C02B10.4 RRM domain-containing protein, Caenorhabditis elegans

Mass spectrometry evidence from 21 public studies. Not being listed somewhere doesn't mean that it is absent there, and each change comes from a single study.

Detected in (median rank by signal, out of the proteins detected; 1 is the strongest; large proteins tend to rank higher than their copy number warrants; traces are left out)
  L4 larva; #630 of 6000 (1 study)
  gonad; #830 of 2500 (1 study)
  whole body; #1200 of 5200 (6 studies, 570 to 1800)
  whole organism; #1300 of 3800 (7 studies, 240 to 2300)
  whole animal; #1600 of 5000 (3 studies, 1200 to 1600)
  adult worm; #1100 of 1900 (1 study)
  embryo; #1300 of 1900 (1 study)
  young adult; #3300 of 5200 (2 studies)

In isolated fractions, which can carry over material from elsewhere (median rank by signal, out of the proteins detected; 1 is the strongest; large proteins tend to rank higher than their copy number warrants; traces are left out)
  L4 larva, mitochondria; #300 of 5900 (1 study)

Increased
  added Sip1 vs no added chaperone [soluble fraction of lysate from non-synchronized hsp-17 deletion Caenorhabditis elegans heated at 37 °C]: 1.6× (n=4)
  daf-2(e1370) vs wild type, both at day 15 of adulthood [whole adult C. elegans worms]: 1.7× (n=4)

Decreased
  day 15 vs day 1 of adulthood, wild type [whole adult C. elegans worms]: 2.2× (n=4)

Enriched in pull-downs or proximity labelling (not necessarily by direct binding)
  UV-crosslinked vs non-crosslinked oligo(dT) capture, wild type [oligo(dT) pull-downs from young adult wild-type Caenorhabditis elegans worms]: 17× (n=2)
  UV-crosslinked vs non-crosslinked oligo(dT) capture, vhl-1(ok161) mutant [oligo(dT) pull-downs from young adult vhl-1(ok161) mutant Caenorhabditis elegans worms]: 8.7× (n=2)

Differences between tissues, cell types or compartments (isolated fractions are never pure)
  gonad vs intestine, single-worm tissue [Caenorhabditis elegans]: 15× higher (n=6)
  gonad vs intestine, tissue pooled from five worms [Caenorhabditis elegans]: 2.4× higher (n=4)
  gonad vs intestine [Caenorhabditis elegans]: 9.7× higher (n=3)